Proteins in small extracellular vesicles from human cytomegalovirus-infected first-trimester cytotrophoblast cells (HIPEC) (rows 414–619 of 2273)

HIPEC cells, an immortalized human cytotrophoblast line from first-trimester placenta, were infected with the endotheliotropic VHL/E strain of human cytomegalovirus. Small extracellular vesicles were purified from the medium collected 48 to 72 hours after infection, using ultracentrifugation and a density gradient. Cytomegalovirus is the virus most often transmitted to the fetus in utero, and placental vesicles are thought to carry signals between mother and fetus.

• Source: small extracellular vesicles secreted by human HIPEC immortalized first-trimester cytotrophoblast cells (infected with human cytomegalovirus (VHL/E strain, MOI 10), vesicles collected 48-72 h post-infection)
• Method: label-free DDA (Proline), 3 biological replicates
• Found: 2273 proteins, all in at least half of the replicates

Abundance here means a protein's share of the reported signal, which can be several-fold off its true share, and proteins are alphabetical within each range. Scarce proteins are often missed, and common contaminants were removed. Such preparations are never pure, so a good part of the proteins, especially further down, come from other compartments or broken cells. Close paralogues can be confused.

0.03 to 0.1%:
ABI1 (Abl interactor 1) [Q8IZP0]: known location: cytoplasm and nucleus; ACOT7 (Cytosolic acyl coenzyme A thioester hydrolase) [O00154]: known location: cytoplasm and cytosol; ACTC1 (Actin, alpha cardiac muscle 1) [P68032]: known location: cytoplasm and cytoskeleton; ACTR1A (Alpha-centractin) [P61163]: known location: cytoplasm and cytoskeleton; AHSA1 (Activator of 90 kDa heat shock protein ATPase homolog 1) [O95433]: known location: cytoplasm and cytosol; AKR1B1 (Aldo-keto reductase family 1 member B1) [P15121]: known location: cytoplasm; ALCAM (CD166 antigen) [Q13740]: known location: cell membrane and cell projection; ANXA7 (Annexin A7) [P20073]; ARF4 (ADP-ribosylation factor 4) [P18085]: known location: Golgi and membrane; ARHGAP1 (Rho GTPase-activating protein 1) [Q07960]: known location: cytoplasm; ARL3 (ADP-ribosylation factor-like protein 3) [P36405]: known location: Golgi and cytoplasm; ARPC1B (Actin-related protein 2/3 complex subunit 1B) [O15143]: known location: cytoplasm and cytoskeleton; ARPC3 (Actin-related protein 2/3 complex subunit 3) [O15145]: known location: cytoplasm and cytoskeleton; BUB3 (Mitotic checkpoint protein BUB3) [O43684]: known location: nucleus and chromosome; C4A (Complement C4-A) [P0C0L4]: known location: secreted and synapse; CAPNS1 (Calpain small subunit 1) [P04632]: known location: cytoplasm and cell membrane; CAPZA1 (F-actin-capping protein subunit alpha-1) [P52907]: known location: cytoplasm and cytoskeleton; CHD4 (Chromodomain-helicase-DNA-binding protein 4) [Q14839]: known location: nucleus and cytoplasm; CHMP2B (Charged multivesicular body protein 2b) [Q9UQN3]: known location: cytoplasm and cytosol; CHMP5 (Charged multivesicular body protein 5) [Q9NZZ3]: known location: cytoplasm and cytosol; CLDND1 (Claudin domain-containing protein 1) [Q9NY35]: known location: cell junction and tight junction; CORO1B (Coronin-1B) [Q9BR76]: known location: cytoplasm and cytoskeleton; CPNE1 (Copine-1) [Q99829]: known location: nucleus and cytoplasm; CPNE3 (Copine-3) [O75131]: known location: nucleus and cytoplasm; CTSD (Cathepsin D) [P07339]: known location: lysosome and melanosome; CYB5R3 (NADH-cytochrome b5 reductase 3) [P00387]: known location: endoplasmic reticulum and mitochondrion; CYFIP1 (Cytoplasmic FMR1-interacting protein 1) [Q7L576]: known location: cytoplasm and perinuclear region.
DDOST (Dolichyl-diphosphooligosaccharide--protein glycosyltransferase 48 kDa subunit) [P39656]: known location: endoplasmic reticulum; DNAJC7 (DnaJ homolog subfamily C member 7) [Q99615]: known location: cytoplasm and nucleus; DNM1L (Dynamin-1-like protein) [O00429]: known location: cytoplasm and cytosol; EIF3B (Eukaryotic translation initiation factor 3 subunit B) [P55884]: known location: cytoplasm and stress granule; EIF3D (Eukaryotic translation initiation factor 3 subunit D) [O15371]: known location: cytoplasm; EIF3F (Eukaryotic translation initiation factor 3 subunit F) [O00303]: known location: cytoplasm; EIF4G2 (Eukaryotic translation initiation factor 4 gamma 2) [P78344]; ESYT1 (Extended synaptotagmin-1) [Q9BSJ8]: known location: endoplasmic reticulum and cell membrane; ETF1 (Eukaryotic peptide chain release factor subunit 1) [P62495]: known location: cytoplasm; EZR (Ezrin) [P15311]: known location: apical cell membrane and cell projection; F10 (Coagulation factor X) [P00742]: known location: secreted; FAM129B (Niban-like protein 1) [NIBL1_HUMAN]; FAP (Prolyl endopeptidase FAP) [Q12884]: known location: cell surface and cell membrane; FH (Fumarate hydratase, mitochondrial) [P07954]: known location: mitochondrion and cytoplasm; FLOT1 (Flotillin-1) [O75955]: known location: cell membrane and endosome; FLOT2 (Flotillin-2) [Q14254]: known location: cell membrane and membrane; GB (envelope glycoprotein B) [QBK84312.1] from Human betaherpesvirus 5; GFPT1 (Glutamine--fructose-6-phosphate aminotransferase [isomerizing] 1) [Q06210]; GLUD1 (Glutamate dehydrogenase 1, mitochondrial) [P00367]: known location: mitochondrion and endoplasmic reticulum; GNA13 (Guanine nucleotide-binding protein subunit alpha-13) [Q14344]: known location: cell membrane and melanosome; GNAQ (Guanine nucleotide-binding protein G(q) subunit alpha) [P50148]: known location: cell membrane and Golgi; GNB4 (Guanine nucleotide-binding protein subunit beta-4) [Q9HAV0]; HGS (Hepatocyte growth factor-regulated tyrosine kinase substrate) [O14964]: known location: cytoplasm and early endosome membrane; HMGB1 (High mobility group protein B1) [P09429]: known location: nucleus and chromosome; HNRNPA2B1 (Heterogeneous nuclear ribonucleoproteins A2/B1) [P22626]: known location: nucleus and nucleoplasm; HNRNPA3 (Heterogeneous nuclear ribonucleoprotein A3) [P51991]: known location: nucleus; HNRNPD (Heterogeneous nuclear ribonucleoprotein D0) [Q14103]: known location: nucleus and cytoplasm.
HNRNPF (Heterogeneous nuclear ribonucleoprotein F) [P52597]: known location: nucleus and nucleoplasm; HNRNPH1 (Heterogeneous nuclear ribonucleoprotein H) [P31943]: known location: nucleus and nucleoplasm; HNRNPL (Heterogeneous nuclear ribonucleoprotein L) [P14866]: known location: nucleus and nucleoplasm; HSPA1A (Heat shock 70 kDa protein 1A) [P0DMV8]: known location: cytoplasm and nucleus; HTRA1 (Serine protease HTRA1) [Q92743]: known location: cell membrane and secreted; IARS1 (Isoleucine--tRNA ligase, cytoplasmic) [P41252]: known location: cytoplasm and cytosol; IDH1 (Isocitrate dehydrogenase [NADP] cytoplasmic) [O75874]: known location: cytoplasm and cytosol; IGF1R (Insulin-like growth factor 1 receptor) [P08069]: known location: cell membrane; IPO7 (Importin-7) [O95373]: known location: cytoplasm and nucleus; KARS1 (Lysine--tRNA ligase) [Q15046]: known location: cytoplasm and cytosol; LARS1 (Leucine--tRNA ligase, cytoplasmic) [Q9P2J5]: known location: cytoplasm; LMNB1 (Lamin-B1) [P20700]: known location: nucleus; LRP1 (Prolow-density lipoprotein receptor-related protein 1) [Q07954]: known location: cell membrane and membrane; MAGOH (Protein mago nashi homolog) [P61326]: known location: nucleus and cytoplasm; MAP2K1 (Dual specificity mitogen-activated protein kinase kinase 1) [Q02750]: known location: cytoplasm and cytoskeleton; MARCKS (Myristoylated alanine-rich C-kinase substrate) [P29966]: known location: cell membrane and cytoplasm; MARCKSL1 (MARCKS-related protein) [P49006]: known location: cytoplasm and cytoskeleton; MCM2 (DNA replication licensing factor MCM2) [P49736]: known location: nucleus and chromosome; MCM4 (DNA replication licensing factor MCM4) [P33991]: known location: nucleus and chromosome; MCM7 (DNA replication licensing factor MCM7) [P33993]: known location: nucleus and chromosome; MDH1 (Malate dehydrogenase, cytoplasmic) [P40925]: known location: cytoplasm and cytosol; MVB12B (Multivesicular body subunit 12B) [Q9H7P6]: known location: endosome and late endosome membrane; NAALAD2 (N-acetylated-alpha-linked acidic dipeptidase 2) [Q9Y3Q0]: known location: cell membrane; NAPG (Gamma-soluble NSF attachment protein) [Q99747]: known location: membrane and Golgi; NCAM1 (Neural cell adhesion molecule 1) [P13591]: known location: cell membrane and secreted; NCL (Nucleolin) [P19338]: known location: nucleus and nucleolus; NHERF1 (Na(+)/H(+) exchange regulatory cofactor NHE-RF1) [O14745]: known location: cytoplasm and apical cell membrane.
NONO (Non-POU domain-containing octamer-binding protein) [Q15233]: known location: nucleus and nucleolus; NPEPPS (Puromycin-sensitive aminopeptidase) [P55786]: known location: cytoplasm and cytosol; OLA1 (Obg-like ATPase 1) [Q9NTK5]: known location: cytoplasm and nucleus; OSTF1 (Osteoclast-stimulating factor 1) [Q92882]: known location: cytoplasm; OTUB1 (Ubiquitin thioesterase OTUB1) [Q96FW1]: known location: cytoplasm; PAFAH1B1 (Platelet-activating factor acetylhydrolase IB subunit beta) [P43034]: known location: cytoplasm and cytoskeleton; PAICS (Bifunctional phosphoribosylaminoimidazole carboxylase/phosphoribosylaminoimidazole succinocarboxamide synthetase) [P22234]; PARK7 (Parkinson disease protein 7) [Q99497]: known location: cell membrane and cytoplasm; PDIA4 (Protein disulfide-isomerase A4) [P13667]: known location: endoplasmic reticulum and melanosome; PGD (6-phosphogluconate dehydrogenase, decarboxylating) [P52209]: known location: cytoplasm; PHB (Prohibitin) [PHB_HUMAN]; PICALM (Phosphatidylinositol-binding clathrin assembly protein) [Q13492]: known location: cell membrane and membrane; PLCD1 (1-phosphatidylinositol 4,5-bisphosphate phosphodiesterase delta-1) [P51178]; PNP (Purine nucleoside phosphorylase) [P00491]: known location: cytoplasm; PRDX4 (Peroxiredoxin-4) [Q13162]: known location: cytoplasm and endoplasmic reticulum; PRDX5 (Peroxiredoxin-5, mitochondrial) [P30044]: known location: mitochondrion and cytoplasm; PRPF19 (Pre-mRNA-processing factor 19) [Q9UMS4]: known location: nucleus and nucleoplasm; PRPF8 (Pre-mRNA-processing-splicing factor 8) [Q6P2Q9]: known location: nucleus; PSAT1 (Phosphoserine aminotransferase) [Q9Y617]; PSMA2 (Proteasome subunit alpha type-2) [P25787]: known location: cytoplasm and nucleus; PSMB1 (Proteasome subunit beta type-1) [P20618]: known location: cytoplasm and nucleus; PSMB3 (Proteasome subunit beta type-3) [P49720]: known location: cytoplasm and nucleus; PSMB5 (Proteasome subunit beta type-5) [P28074]: known location: cytoplasm and nucleus; PSMB6 (Proteasome subunit beta type-6) [P28072]: known location: cytoplasm and nucleus; PSMD14 (26S proteasome non-ATPase regulatory subunit 14) [O00487]; PSMD4 (26S proteasome non-ATPase regulatory subunit 4) [P55036]; PSMD8 (26S proteasome non-ATPase regulatory subunit 8) [P48556].
PTK7 (Inactive tyrosine-protein kinase 7) [Q13308]: known location: membrane and cell junction; RAB1A (Ras-related protein Rab-1A) [P62820]: known location: Golgi and endoplasmic reticulum; RAB1B (Ras-related protein Rab-1B) [Q9H0U4]: known location: cytoplasm and membrane; RAB23 (Ras-related protein Rab-23) [Q9ULC3]: known location: cell membrane and cytoplasm; RAB8A (Ras-related protein Rab-8A) [P61006]: known location: cell membrane and Golgi; RAP1A (Ras-related protein Rap-1A) [P62834]: known location: cell membrane and cytoplasm; RARS1 (Arginine--tRNA ligase, cytoplasmic) [P54136]: known location: cytoplasm and cytosol; RO60 (RNA-binding protein RO60) [P10155]: known location: cytoplasm; RPL14 (Large ribosomal subunit protein eL14) [P50914]: known location: cytoplasm; RPL19 (Large ribosomal subunit protein eL19) [P84098]: known location: cytoplasm; RPL23A (Large ribosomal subunit protein uL23) [P62750]: known location: cytoplasm and nucleus; RPL30 (Large ribosomal subunit protein eL30) [P62888]: known location: cytoplasm; RPL34 (Large ribosomal subunit protein eL34) [P49207]: known location: cytoplasm and cytosol; RPL9 (Large ribosomal subunit protein uL6) [P32969]: known location: cytoplasm; RPLP1 (Large ribosomal subunit protein P1) [P05386]; RPS10 (Small ribosomal subunit protein eS10) [P46783]: known location: cytoplasm and nucleus; RPS17 (Small ribosomal subunit protein eS17) [P08708]: known location: cytoplasm and nucleus; RPS23 (Small ribosomal subunit protein uS12) [P62266]: known location: cytoplasm and cytosol; RPS26 (Small ribosomal subunit protein eS26) [P62854]: known location: cytoplasm and cytosol; RRAS (Ras-related protein R-Ras) [P10301]: known location: cell membrane; RTCB (RNA-splicing ligase RtcB homolog) [Q9Y3I0]: known location: nucleus and cytoplasm; SAR1A (Small COPII coat GTPase SAR1A) [Q9NR31]: known location: endoplasmic reticulum and Golgi; SEC23A (Protein transport protein Sec23A) [Q15436]: known location: cytoplasmic vesicle and copii-coated vesicle membrane; SF3B1 (Splicing factor 3B subunit 1) [O75533]: known location: nucleus; SHMT2 (Serine hydroxymethyltransferase, mitochondrial) [P34897]: known location: mitochondrion and cytoplasm; SLC25A4 (ADP/ATP translocase 1) [P12235]: known location: mitochondrion and membrane; SLC2A14 (Solute carrier family 2, facilitated glucose transporter member 14) [Q8TDB8]: known location: cell membrane.
SLC44A1 (Choline transporter-like protein 1) [Q8WWI5]: known location: cell membrane and mitochondrion; SNRPA1 (U2 small nuclear ribonucleoprotein A') [P09661]: known location: nucleus; SNRPB (Small nuclear ribonucleoprotein-associated proteins B and B') [P14678]: known location: cytoplasm and cytosol; SNRPD2 (Small nuclear ribonucleoprotein Sm D2) [P62316]: known location: cytoplasm and cytosol; SNTB2 (Beta-2-syntrophin) [Q13425]: known location: membrane and cytoplasmic vesicle; SNX33 (Sorting nexin-33) [Q8WV41]: known location: cytoplasm and cytosol; SNX6 (Sorting nexin-6) [Q9UNH7]: known location: early endosome and early endosome membrane; SNX9 (Sorting nexin-9) [Q9Y5X1]: known location: cytoplasmic vesicle membrane and cell membrane; SRM (Spermidine synthase) [P19623]; SRP14 (Signal recognition particle 14 kDa protein) [P37108]: known location: cytoplasm; SRP9 (Signal recognition particle 9 kDa protein) [P49458]: known location: cytoplasm; SSB (Lupus La protein) [P05455]: known location: nucleus; SSR1 (Translocon-associated protein subunit alpha) [P43307]: known location: endoplasmic reticulum; STAM (Signal transducing adapter molecule 1) [Q92783]: known location: cytoplasm and early endosome membrane; SYNCRIP (Heterogeneous nuclear ribonucleoprotein Q) [O60506]: known location: cytoplasm and microsome; TARS1 (Threonine--tRNA ligase 1, cytoplasmic) [P26639]: known location: cytoplasm; THBS1 (Thrombospondin-1) [P07996]: known location: secreted and cell surface; TMED2 (Transmembrane emp24 domain-containing protein 2) [Q15363]: known location: cytoplasmic vesicle membrane and cytoplasmic vesicle; TMED9 (Transmembrane emp24 domain-containing protein 9) [Q9BVK6]: known location: endoplasmic reticulum and Golgi; TNPO1 (Transportin-1) [Q92973]: known location: cytoplasm and nucleus; TPM3 (Tropomyosin alpha-3 chain) [P06753]: known location: cytoplasm and cytoskeleton; TRIM26 (Tripartite motif-containing protein 26) [Q12899]: known location: cytoplasm and nucleus; TSPAN6 (Tetraspanin-6) [O43657]: known location: membrane; TTC30B (Tetratricopeptide repeat protein 30B) [TT30B_HUMAN]; TXNL1 (Thioredoxin-like protein 1) [O43396]: known location: cytoplasm and nucleus; UBE2K (Ubiquitin-conjugating enzyme E2 K) [P61086]: known location: cytoplasm; UBE2L3 (Ubiquitin-conjugating enzyme E2 L3) [P68036]: known location: nucleus and cytoplasm.
UBE2M (NEDD8-conjugating enzyme Ubc12) [P61081]; UGDH (UDP-glucose 6-dehydrogenase) [O60701]; VPS35 (Vacuolar protein sorting-associated protein 35) [Q96QK1]: known location: cytoplasm and membrane; XPO1 (Exportin-1) [O14980]: known location: cytoplasm and nucleus; YARS1 (Tyrosine--tRNA ligase, cytoplasmic) [P54577]: known location: cytoplasm and nucleus; YBX1 (Y-box-binding protein 1) [P67809]: known location: cytoplasm and nucleus.

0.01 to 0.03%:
ARCN1 (Coatomer subunit delta) [P48444]: known location: cytoplasm and Golgi; ARL8B (ADP-ribosylation factor-like protein 8B) [Q9NVJ2]: known location: late endosome membrane and lysosome; COL12A1 (Collagen alpha-1(XII) chain) [Q99715]: known location: secreted and extracellular space; DDX21 (Nucleolar RNA helicase 2) [Q9NR30]: known location: nucleus and nucleolus; DNAJB4 (DnaJ homolog subfamily B member 4) [Q9UDY4]: known location: cytoplasm and cell membrane; FHL1 (Four and a half LIM domains protein 1) [Q13642]: known location: cytoplasm and nucleus; GANAB (Neutral alpha-glucosidase AB) [Q14697]: known location: endoplasmic reticulum and Golgi; GPI (Glucose-6-phosphate isomerase) [P06744]: known location: cytoplasm and secreted; HDLBP (Vigilin) [Q00341]: known location: cytoplasm and nucleus; HNRNPH3 (Heterogeneous nuclear ribonucleoprotein H3) [P31942]: known location: nucleus; IE1 (regulatory protein IE1) [QBK84335.1] from Human betaherpesvirus 5; LASP1 (LIM and SH3 domain protein 1) [Q14847]: known location: cytoplasm and cell cortex; LRRC59 (Leucine-rich repeat-containing protein 59) [Q96AG4]: known location: microsome membrane and endoplasmic reticulum; MCM3 (DNA replication licensing factor MCM3) [P25205]: known location: nucleus and chromosome; MKRN1 (E3 ubiquitin-protein ligase makorin-1) [Q9UHC7]; MYO1E (Unconventional myosin-Ie) [Q12965]: known location: cytoplasm and cytoskeleton; PCDH7 (Protocadherin-7) [O60245]: known location: cell membrane; PCDHGC3 (Protocadherin gamma-C3) [Q9UN70]: known location: cell membrane; PDGFRB (Platelet-derived growth factor receptor beta) [P09619]: known location: cell membrane and cytoplasmic vesicle; PPP2R2A (Serine/threonine-protein phosphatase 2A 55 kDa regulatory subunit B alpha isoform) [P63151]; PRC1 (Protein regulator of cytokinesis 1) [O43663]: known location: nucleus and cytoplasm.
PSMB2 (Proteasome subunit beta type-2) [P49721]: known location: cytoplasm and nucleus; RPL22 (Large ribosomal subunit protein eL22) [P35268]: known location: cytoplasm; RPL35 (Large ribosomal subunit protein uL29) [P42766]: known location: cytoplasm; SARS1 (Serine--tRNA ligase, cytoplasmic) [P49591]: known location: cytoplasm and nucleus; SFN (14-3-3 protein sigma) [P31947]: known location: cytoplasm and nucleus; SLC25A3 (Phosphate carrier protein, mitochondrial) [MPCP_HUMAN]; SLC25A5 (ADP/ATP translocase 2) [P05141]: known location: mitochondrion and membrane; SRC (Proto-oncogene tyrosine-protein kinase Src) [P12931]: known location: cell membrane and mitochondrion; STT3A (Dolichyl-diphosphooligosaccharide--protein glycosyltransferase subunit STT3A) [P46977]: known location: endoplasmic reticulum; STXBP1 (Syntaxin-binding protein 1) [P61764]: known location: cytoplasm and cytosol; TALDO1 (Transaldolase) [P37837]: known location: nucleus and cytoplasm; TUBA1A (Tubulin alpha-1A chain) [Q71U36]: known location: cytoplasm and cytoskeleton; TUFM (Elongation factor Tu, mitochondrial) [P49411]: known location: mitochondrion; UCHL3 (Ubiquitin carboxyl-terminal hydrolase isozyme L3) [P15374]: known location: cytoplasm; UL25 (tegument protein UL25) [QBK84326.1] from Human betaherpesvirus 5; VARS1 (Valine--tRNA ligase) [P26640]; VTA1 (Vacuolar protein sorting-associated protein VTA1 homolog) [Q9NP79]: known location: cytoplasm and endosome membrane.